== Proteins co-purifying with FLAG-tagged SH3BGRL from human HKE3 colorectal cancer cells ==

FLAG-tagged SH3BGRL (SH3 domain-binding glutamic acid-rich-like protein) was expressed in HKE3 cells and pulled down with anti-FLAG beads. It was compared with anti-FLAG pull-downs from empty-vector cells. HKE3 is derived from the HCT116 colorectal cancer line by disrupting the mutant KRAS G13D allele, but this study finds it still expresses low, non-transforming levels of oncogenic KRAS.

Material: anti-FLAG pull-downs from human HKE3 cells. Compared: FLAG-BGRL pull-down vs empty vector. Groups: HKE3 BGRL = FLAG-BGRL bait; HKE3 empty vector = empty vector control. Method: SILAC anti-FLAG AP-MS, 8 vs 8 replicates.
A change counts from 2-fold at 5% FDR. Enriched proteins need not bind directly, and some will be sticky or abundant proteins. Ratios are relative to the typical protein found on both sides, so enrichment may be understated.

Of 848 proteins compared, 31 were enriched.

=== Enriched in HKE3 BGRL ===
Adapter SH3BGRL (SH3BGRL): 18×, 8/8 agree; Coronin-1B (CORO1B): 5×, 6/6 agree; Alpha-adducin (ADD1): 5×, 5/5 agree; Coronin-1C (CORO1C): 4.8×, 8/8 agree; F-actin-capping protein subunit alpha-1 (CAPZA1): 4.1×, 8/8 agree; Actin-related protein 2/3 complex subunit 5-like protein (ARPC5L): 3.9×, 8/8 agree; Tropomodulin-3 (TMOD3): 3.9×, 8/8 agree; F-actin-capping protein subunit beta (CAPZB): 3.9×, 8/8 agree; Gelsolin (GSN): 3.8×, 8/8 agree; Supervillin (SVIL): 3.6×, 4/4 agree; Focadhesin (FOCAD): 3.6×, 5/5 agree; F-actin-capping protein subunit alpha-2 (CAPZA2): 3.6×, 8/8 agree; LIM domain and actin-binding protein 1 (LIMA1): 3.2×, 8/8 agree; Twinfilin-1 (TWF1): 3.2×, 8/8 agree; WD repeat-containing protein 1 (WDR1): 3.2×, 8/8 agree; Coronin-2A (CORO2A): 3.2×, 5/5 agree; Drebrin (DBN1): 3.2×, 6/8 agree; Actin-related protein 2/3 complex subunit 5 (ARPC5): 3.1×, 8/8 agree; Unconventional myosin-Ic (MYO1C): 3.1×, 8/8 agree; Actin, cytoplasmic 1 (ACTB): 3.1×, 8/8 agree; Actin-related protein 2/3 complex subunit 1B (ARPC1B): 3×, 8/8 agree; Actin-related protein 2/3 complex subunit 3 (ARPC3): 2.9×, 8/8 agree; Actin-related protein 2/3 complex subunit 2 (ARPC2): 2.8×, 8/8 agree; Actin-related protein 2/3 complex subunit 4 (ARPC4): 2.8×, 7/8 agree; Actin-related protein 2 (ACTR2): 2.7×, 8/8 agree; Unconventional myosin-Vb (MYO5B): 2.6×, 8/8 agree.
Actin-related protein 3 (ACTR3): 2.6×, 8/8 agree; Protein unc-45 homolog A (UNC45A): 2.4×, 6/6 agree; Src substrate cortactin (CTTN): 2.2×, 7/7 agree; BAG family molecular chaperone regulator 2 (BAG2): 2.1×, 4/4 agree; Destrin (DSTN): 2×, 6/6 agree.

Nearly all enriched partners regulate actin filaments: capping protein (CAPZA1, CAPZA2, CAPZB), the Arp2/3 complex, coronins, tropomodulin-3, twinfilin-1, WDR1 and gelsolin. This points to SH3BGRL sitting on the branched and capped actin network. Actin-binding proteins are common in pull-downs, but these are enriched well above the empty-vector background.